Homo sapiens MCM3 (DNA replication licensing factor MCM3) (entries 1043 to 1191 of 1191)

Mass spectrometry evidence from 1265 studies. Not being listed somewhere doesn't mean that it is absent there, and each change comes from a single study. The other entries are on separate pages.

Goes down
human pancreatic ductal adenocarcinoma cells; sotorasib (5 days) vs DMSO: 1.7-fold (n=3)
pancreatic cells differentiated in vitro from human embryonic stem cell line HUES8; day 59 duct-like organoids vs day 13 pancreatic progenitors: 2.1-fold (n=3)
human PC3 prostate cancer cells vs human RWPE-1 benign prostate epithelial cells; PC3 prostate cancer cells vs benign RWPE-1 cells, both in MEM: 1.8-fold (n=3)
human PC-3 prostate cancer cells; β-boswellic acid (50 µM, 48 h) vs untreated: 1.7-fold (n=3)
primary human hepatocytes in culture; diclofenac (6 h) vs untreated: 2.3-fold (n=3)
orthotopic tumours from human VCaP prostate cancer cells grown in the prostate of male nude mice; castration-resistant VCaP-CR vs hormone-naive VCaP tumours: 2.4-fold (n=3)
human RD-ES Ewing sarcoma cells with doxycycline-inducible EWSR1-FLI1 shRNA; doxycycline-induced EWSR1-FLI1 knockdown vs untreated: 1.8-fold (n=3)
human ReNcell neural stem cells differentiated into neurons; day 3 vs day 0 of neuronal induction, 2D culture: 2.6-fold (n=2)
human ReNcell neural stem cells differentiated into neurons; day 8 vs day 0 of neuronal induction, 2D culture: 6.1-fold (n=2)
human ReNcell neural stem cells differentiated into neurons; day 18 vs day 0 of neuronal induction, 2D culture: 4.2-fold (n=2)
human ReNcell neural stem cells differentiated into neurons; day 3 vs day 0 of neuronal induction, 3D culture: 2.3-fold (n=2); this study has 2 more such comparisons
human RPE1 cells arrested in G1 with palbociclib; palbociclib 6 days vs 2 days: 1.6-fold (n=3)
in vitro differentiated human SGBS adipocytes; rosiglitazone vs DMSO (4 days): 1.8-fold (n=4)
in vitro differentiated human SGBS adipocytes; 10 µM TBBPA vs DMSO (4 days): 2.1-fold (n=4)
in vitro differentiated human SGBS adipocytes; 10 µM TCBPA vs DMSO (4 days): 2.3-fold (n=4)
in vitro differentiated human SGBS adipocytes; rosiglitazone vs DMSO (8 days): 1.7-fold (n=3); this study has 3 more such comparisons
human SH-SY5Y neuroblastoma cells; retinoic acid (7 days) vs vehicle: 1.6-fold (n=3)
human SH-SY5Y neuroblastoma cells; differentiated vs undifferentiated, wild type: 1.7-fold (n=3)
human SH-SY5Y neuroblastoma cells; FT671 vs DMSO, undifferentiated: 1.7-fold (n=3)
human SH-SY5Y neuroblastoma cells; retinoic acid then retinoic acid plus TPA in 10% FBS for 6 days vs undifferentiated: 2.1-fold (n=3)
human SH-SY5Y neuroblastoma cells; differentiation for 10 days vs undifferentiated, wild type: 7.6-fold (n=3)
human SKBR3 cells; 10-fold excess cysteine vs complete medium (24 h): 1.8-fold (n=3)
human SW620 colorectal cancer cells; oxaliplatin vs untreated, both with scramble siRNA: 2.1-fold (n=3)
human SW620 colorectal cancer cells; oxaliplatin vs untreated, both with OGT knockdown: 1.7-fold (n=3)
in vitro stimulated primary human T cells; chronic vs acute stimulation at day 6: 1.6-fold (n=3)
in vitro stimulated primary human T cells; chronic vs acute stimulation at day 8: 1.6-fold (n=3)
intact dorsal forebrain-enriched telencephalic organoids grown from human H9 embryonic stem cells; day 90 vs day 60: 1.5-fold (n=3)
formalin-fixed paraffin-embedded testis biopsies from men with azoospermia; Sertoli cell only syndrome vs obstructive azoospermia with normal spermatogenesis: 2-fold (n=9)
human CAPN2-knockout THP-1 cells; PMA (24 h) vs untreated, in CAPN2 knockout cells: 2-fold (n=4)
culture supernatant of human THP-1 cells; TNF plus cycloheximide (4 h) vs before treatment: 3-fold (n=4)
culture supernatant of human THP-1 cells; TNF plus cycloheximide (24 h) vs before treatment: 2-fold (n=4)
PMA-differentiated human THP-1 macrophages vs human THP-1 cells; PMA-differentiated M0 macrophages vs undifferentiated THP-1 monocytes: 6.9-fold (n=3)
chromatin fraction of human U2OS cells; H2O2 (5 min) vs untreated: 1.6-fold (n=4)
chromatin fraction of human U2OS cells; H2O2 (20 min) vs untreated: 1.6-fold (n=4)
primary human umbilical vein endothelial cells (HUVEC); 1 mM glyoxal (48 h) vs untreated: 1.6-fold (n=4)
primary human umbilical vein endothelial cells (HUVEC) cultured in vitro; 1 mM glyoxal (48 h) vs untreated: 1.7-fold (n=4)
human UM-Chor1 chordoma cells expressing Cas9; TBXT-inhibiting DARPin D4 vs control DARPin E3_5, both with non-targeting sgRNA: 2.4-fold (n=3)
human UM-Chor1 chordoma cells expressing Cas9; TBXT-inhibiting DARPin D4 vs control DARPin E3_5, both with IGFBP3 knockout: 2.2-fold (n=3)
human VL-17A cells (HepG2 derivative overexpressing alcohol dehydrogenase and CYP2E1); 100 mM ethanol for 48 h vs untreated: 1.9-fold (n=5)
human WaGa Merkel cell carcinoma cells; TA shRNA knockdown vs no knockdown, both with doxycycline for 9 days: 1.6-fold (n=3)
human WaGa Merkel cell carcinoma cells; TA shRNA knockdown vs wild type (10 days): 1.9-fold (n=3)
human WI-38 fibroblast cells; aging vs control: 12-fold

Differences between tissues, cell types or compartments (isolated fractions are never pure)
Homo sapiens; embryonal carcinoma cells vs foreskin fibroblasts: 15-fold higher (n=3)
Homo sapiens A549 cells; late vs early endosomes, infected without amphotericin B: 1.5-fold lower (n=3)
Homo sapiens; primary adipocytes vs stromal vascular fraction: 4.1-fold lower (n=7)
archival FFPE triple-negative breast cancer tissue, laser-microdissected cellular neighborhoods; immune-enriched vs tumor-enriched cellular neighborhood: 3.2-fold lower (n=4)
Homo sapiens; cancer-associated fibroblasts vs cancer cell lines: 2.5-fold lower (n=3)
microdissected layers of human developing neocortex; cortical plate vs ventricular zone: 51-fold lower (n=4, technical repeats)
Homo sapiens cultured cells; nucleus vs cytoplasm in mock-infected cells: 4.4-fold higher (n=4)
conditioned medium of human DiFi colorectal cancer cells; exomeres vs extracellular vesicle pellet, 2D culture: 2.1-fold lower (n=3)
conditioned medium of human DiFi colorectal cancer cells; supermeres vs extracellular vesicle pellet, 2D culture: 14-fold lower (n=3)
formalin-fixed paraffin-embedded mid-gestation human fetal brain tissue (14-16 gestational weeks); dorsal subventricular zone vs cerebral cortex: quantified only in dorsal SVZ (n=6)
Homo sapiens; embryonic stem cells vs foreskin fibroblasts: 20-fold higher (n=3)
laser-microdissected epithelial cells from human fallopian tube lesions and high-grade serous carcinoma; FOXJ1-positive vs FOXJ1-negative epithelium: 2.2-fold lower (n=25)
Homo sapiens; fibroblasts vs iPSCs: 3-fold lower (n=3)
Homo sapiens; foreskin fibroblasts vs H9 embryonic stem cells: 2.1-fold lower (n=3)
Homo sapiens; foreskin fibroblasts vs HS980 embryonic stem cells: 2.1-fold lower (n=3)
Homo sapiens foreskin fibroblasts; nuclear vs cytoplasmic fraction, mock-infected: 4.5-fold higher (n=3)
Homo sapiens HEK293F cells; nuclear fraction vs cytoplasmic fraction: 2.3-fold higher (n=4)
human HEK293T cells expressing cleavable epitope-tagged REEP5; microsomes vs cell lysate: 1.8-fold lower (n=3)
human HEK293T cells expressing cleavable epitope-tagged SEC61b; microsomes vs cell lysate: 2.1-fold lower (n=3)
Homo sapiens; HepG2 cells vs PH5CH hepatocytes: 2-fold lower (n=3)
Homo sapiens; HT-29 cells vs iPSCs: 1.9-fold lower (n=3)
Homo sapiens; HUVECs vs iPSCs: 8.8-fold lower (n=3)
Homo sapiens iPSC-derived cortical neurons; neurites vs somata, wild-type ZNF804A: 2.3-fold lower (n=5)
extracellular vesicles from conditioned medium of human Jurkat cells; 100,000 g pellet vs 10,000 g pellet: 1.5-fold lower (n=3)
Homo sapiens; KURAMOCHI vs OVSAHO cells: 2.1-fold higher (n=6)
Homo sapiens; KURAMOCHI vs CAOV3 cells: 2.1-fold lower (n=6)
sorted cells of the IDH1-mutant astrocytoma-derived line LGG275 after growth factor withdrawal; CD44-negative GLAST-negative oligodendrocyte-like cells vs CD44-positive GLAST-positive astrocyte-like cells: 2.3-fold higher (n=3)
Homo sapiens; low-density vs normal-density neutrophils, both from G-CSF-treated donors: 15-fold higher (n=6)
extracellular vesicles from human MDA-MB-231 breast cancer cells; MoVes vs small EVs: 3.3-fold lower (n=3)
human neural stem cells; nucleus vs whole cell input: 2.1-fold lower (n=4)
human neural stem cells; nucleus vs cytosol: 2.4-fold lower (n=4)
Homo sapiens; hSYN1::dTomato+ neurons vs SOX2::EGFP+ progenitors at day 40: 4-fold lower (n=3)
Homo sapiens; hSYN1::dTomato+ neurons vs SOX2::EGFP+ progenitors at day 60: 4-fold lower (n=3)
Homo sapiens; hSYN1::dTomato+ neurons vs SOX2::EGFP+ progenitors at day 90: 3.7-fold lower (n=3)
Homo sapiens; hSYN1::dTomato+ neurons vs SOX2::EGFP+ progenitors at day 120: 3.5-fold lower (n=3)
Homo sapiens; PC3 vs 22RV1 cells, both vehicle controls in full medium: 2.1-fold higher (n=2)
Homo sapiens; regulatory T cells vs conventional CD4+ T cells: 1.8-fold higher (n=3)
Homo sapiens; RKO cells vs iPSCs: 2.4-fold lower (n=3)
human SW480 colorectal cancer cells; small extracellular vesicles vs cell lysate: quantified only in SW480 lysate (n=3)
human SW480 colorectal cancer cells; small membrane-bound remnants vs cell lysate: 69-fold lower (n=3)
human SW620 colorectal cancer cells; small membrane-bound remnants vs cell lysate: 65-fold lower (n=3)
Homo sapiens trophectoderm stem cells; extruded nanovesicles vs whole cell lysate: 3-fold lower (n=5)

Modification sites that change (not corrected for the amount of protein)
K556 acetylation (P25205): human HAP1 cells; MS-275 (3 µM, 24 h) vs untreated: 1.5-fold higher (n=3)
S160 phosphorylation (P25205): human BT-474 cells; 10% serum (10 min) vs untreated: 1.8-fold higher (n=4)
S160 phosphorylation (P25205): human DLD-1 cells; 10% serum (10 min) vs untreated: 1.7-fold higher (n=4)
S160 phosphorylation (P25205): human HaCaT cells; 10% serum (10 min) vs untreated: 1.8-fold higher (n=4)
S160 phosphorylation (P25205): human OVCAR5 ovarian cancer cells; cisplatin for 24 h vs untreated, V5 control cells: 2.7-fold lower (n=4)
S160 phosphorylation (P25205): human OVCAR5 ovarian cancer cells; cisplatin for 24 h vs untreated, V5-CT45 cells: 2.8-fold lower (n=4)
S275 phosphorylation (P25205): human RPE-1 retinal pigment epithelial cells; DYRK1A(WT)-SFB overexpression vs parental: 1.5-fold lower (n=4)
S275 phosphorylation (P25205): human RPE-1 retinal pigment epithelial cells; kinase-dead DYRK1A(K188R)-SFB vs wild-type DYRK1A-SFB overexpression: 1.8-fold higher (n=4)
S668 phosphorylation (P25205): human foreskin fibroblast HFF-1 cells; monkeypox virus infection (24 h) vs mock: 2.1-fold lower (n=5)
S668 phosphorylation (P25205): human RPE-1 retinal pigment epithelial cells; DYRK1A(WT)-SFB overexpression vs parental: 2.3-fold lower (n=4)
S668 phosphorylation (P25205): human RPE-1 retinal pigment epithelial cells; kinase-dead DYRK1A(K188R)-SFB vs wild-type DYRK1A-SFB overexpression: 2.4-fold higher (n=4)
S668 and/or S672 and/or T674 phosphorylation (P25205): human 5637 bladder cancer cells; hypoxia and glucose deprivation vs normoxia and glucose-replete: 2-fold higher (n=3)
S672 phosphorylation (P25205): human foreskin fibroblast HFF-1 cells; monkeypox virus infection (24 h) vs mock: 2.3-fold lower (n=5)
S672 phosphorylation (P25205): human retinal pigment epithelial cells; okadaic acid vs untreated: 1.7-fold lower (n=3)
S672 phosphorylation (P25205): human RPE-1 retinal pigment epithelial cells; DYRK1A(WT)-SFB overexpression vs parental: 2-fold lower (n=4)
S672 phosphorylation (P25205): human RPE-1 retinal pigment epithelial cells; kinase-dead DYRK1A(K188R)-SFB vs wild-type DYRK1A-SFB overexpression: 2.3-fold higher (n=4)
S672 phosphorylation (P25205): human pluripotent stem cells differentiating into cerebral organoids; 8 days vs 0 min of differentiation: 1.6-fold lower (n=4)
S672 phosphorylation (P25205): human SW-480 colorectal adenocarcinoma cells; LB-100 (4 µM, 12 h) vs untreated: 1.7-fold lower (n=4)
S681 phosphorylation (P25205): human retinal pigment epithelial cells; okadaic acid vs untreated: 1.4-fold lower (n=3)
S681 phosphorylation (P25205): human pluripotent stem cells differentiating into cerebral organoids; 4 days vs 0 min of differentiation: 2.2-fold higher (n=4)
S681 phosphorylation (P25205): human SW-480 colorectal adenocarcinoma cells; LB-100 (4 µM, 12 h) vs untreated: 2.2-fold lower (n=4)
S704 phosphorylation (P25205): human MCF-7 breast cancer cells; FGF4 (1 h) vs untreated: 4.1-fold higher (n=3)
S704 phosphorylation (P25205): human PANC-1 pancreatic carcinoma cells; vvDD-IL2 vaccinia virus infection vs mock: 1.5-fold higher (n=4)
S711 phosphorylation (P25205): human MIA PaCa-2 pancreatic cancer cells; MRTX1257 (24 h) vs DMSO: 1.4-fold lower (n=4)
S711 phosphorylation (P25205): human MM.1S multiple myeloma cells; z-VAD-FMK added to carfilzomib vs carfilzomib alone: 1.9-fold higher (n=3)
S711 phosphorylation (P25205): human retinal pigment epithelial cells; USP7 inhibitor (4 h) vs untreated: 1.6-fold lower (n=2)
S711 phosphorylation (P25205): human retinal pigment epithelial cells; okadaic acid vs untreated: 1.4-fold lower (n=3)
S711 phosphorylation (P25205): human RPE1 epithelial cells; DYRK1B-SFB overexpression (doxycycline, 36 h) vs DYRK1B control line: 1.6-fold lower (n=2)
S711 phosphorylation (P25205): human RPE-1 retinal pigment epithelial cells; DYRK1A(WT)-SFB overexpression vs parental: 3.2-fold lower (n=4)
S711 phosphorylation (P25205): human RPE-1 retinal pigment epithelial cells; kinase-dead DYRK1A(K188R)-SFB vs wild-type DYRK1A-SFB overexpression: 3.1-fold higher (n=4)
S711 phosphorylation (P25205): human pluripotent stem cells differentiating into cerebral organoids; 4 days vs 0 min of differentiation: 1.4-fold lower (n=4)
S711 phosphorylation (P25205): human pluripotent stem cells differentiating into cerebral organoids; 8 days vs 0 min of differentiation: 1.6-fold lower (n=4)
S711 phosphorylation (P25205): human SW-480 colorectal adenocarcinoma cells; LB-100 (4 µM, 12 h) vs untreated: 2.4-fold lower (n=4)
S711 phosphorylation (P25205): human SW837 colorectal cancer cells; MRTX1257 (24 h) vs DMSO: 1.6-fold lower (n=4)
S711 phosphorylation (P25205): human SW837 colorectal cancer cells; MRTX1257 (72 h) vs DMSO: 2.5-fold lower (n=4)
S711 phosphorylation (P25205): human U251 glioblastoma cells; 10 µM ALGERNON (72 h) vs untreated: 1.6-fold higher (n=4)
S728 phosphorylation (P25205): human HMEC-1 microvascular endothelial cells; calcium ionophore-derived EVs (30 min) vs PBS: 2.7-fold lower (n=3)
S728 phosphorylation (P25205): human OVCAR-8 ovarian cancer cells; brigatinib (2.5 µM, 24 h) vs untreated: 1.4-fold higher (n=3)
S728 phosphorylation (P25205): human PANC-1 pancreatic carcinoma cells; vvDD-IL2 vaccinia virus infection vs mock: 1.5-fold higher (n=4)
S728 phosphorylation (P25205): human pancreatic ductal adenocarcinoma cells; copanlisib plus subasumstat (24 h) vs vehicle control (24 h): 1.6-fold higher (n=3)
S728 phosphorylation (P25205): human retinal pigment epithelial cells; USP7 inhibitor (2 h) vs untreated: 1.6-fold higher (n=3)
S728 phosphorylation (P25205): human retinal pigment epithelial cells; USP7 inhibitor (4 h) vs untreated: 1.6-fold higher (n=2)
S728 phosphorylation (P25205): human RPE-1 retinal pigment epithelial cells; DYRK1A(WT)-SFB overexpression vs parental: 3.7-fold lower (n=4)
S728 phosphorylation (P25205): human RPE-1 retinal pigment epithelial cells; kinase-dead DYRK1A(K188R)-SFB vs wild-type DYRK1A-SFB overexpression: 4.3-fold higher (n=4)
S728 phosphorylation (P25205): human pluripotent stem cells differentiating into cerebral organoids; 8 days vs 0 min of differentiation: 1.5-fold lower (n=4)
T674 phosphorylation (P25205): human foreskin fibroblast HFF-1 cells; monkeypox virus infection (24 h) vs mock: 2.2-fold lower (n=5)
T674 phosphorylation (P25205): human retinal pigment epithelial cells; okadaic acid vs untreated: 1.4-fold lower (n=3)
T674 phosphorylation (P25205): human RPE1 epithelial cells; DYRK1B-SFB overexpression (doxycycline, 36 h) vs DYRK1B control line: 1.3-fold lower (n=2)
T674 phosphorylation (P25205): human RPE-1 retinal pigment epithelial cells; kinase-dead DYRK1A(K188R)-SFB vs wild-type DYRK1A-SFB overexpression: 2.2-fold higher (n=4)
T674 phosphorylation (P25205): human pluripotent stem cells differentiating into cerebral organoids; 8 days vs 0 min of differentiation: 1.6-fold lower (n=4)
T713 phosphorylation (P25205): human MIA PaCa-2 pancreatic cancer cells; MRTX1257 (24 h) vs DMSO: 1.3-fold lower (n=4)
T713 phosphorylation (P25205): human retinal pigment epithelial cells; USP7 inhibitor (4 h) vs untreated: 1.6-fold lower (n=2)
T713 phosphorylation (P25205): human retinal pigment epithelial cells; okadaic acid vs untreated: 1.5-fold lower (n=3)
T713 phosphorylation (P25205): human RPE1 epithelial cells; DYRK1B-SFB overexpression (doxycycline, 36 h) vs DYRK1B control line: 1.6-fold lower (n=2)
T713 phosphorylation (P25205): human RPE-1 retinal pigment epithelial cells; DYRK1A(WT)-SFB overexpression vs parental: 2.6-fold lower (n=4)
T713 phosphorylation (P25205): human RPE-1 retinal pigment epithelial cells; kinase-dead DYRK1A(K188R)-SFB vs wild-type DYRK1A-SFB overexpression: 2.2-fold higher (n=4)
T713 phosphorylation (P25205): human SW837 colorectal cancer cells; MRTX1257 (72 h) vs DMSO: 1.7-fold lower (n=4)
T713 phosphorylation (P25205): orthotopic xenograft tumours of human HPAF-II pancreatic cancer cells in NSG mice; ETC-159 (56 h) vs vehicle: 2.2-fold lower (n=5)
T722 phosphorylation (P25205): human HMEC-1 microvascular endothelial cells; cardiac progenitor cell EVs (30 min) vs PBS: 1.5-fold lower (n=3)
T722 phosphorylation (P25205): human retinal pigment epithelial cells; USP7 inhibitor (4 h) vs untreated: 1.8-fold lower (n=2)
T722 phosphorylation (P25205): human retinal pigment epithelial cells; okadaic acid vs untreated: 1.4-fold lower (n=3)
T722 phosphorylation (P25205): human RPE1 epithelial cells; DYRK1B-SFB overexpression (doxycycline, 36 h) vs DYRK1B control line: 1.5-fold lower (n=2)
T722 phosphorylation (P25205): human SW837 colorectal cancer cells; MRTX1257 (24 h) vs DMSO: 2.1-fold higher (n=4)
T722 phosphorylation (P25205): human SW837 colorectal cancer cells; MRTX1257 (72 h) vs DMSO: 2.7-fold higher (n=4)
Y188 phosphotyrosine (P25205): human TMD8 lymphoma cells expressing BTK; pirtobrutinib vs DMSO in BTK L528W cells: 1.4-fold lower (n=3)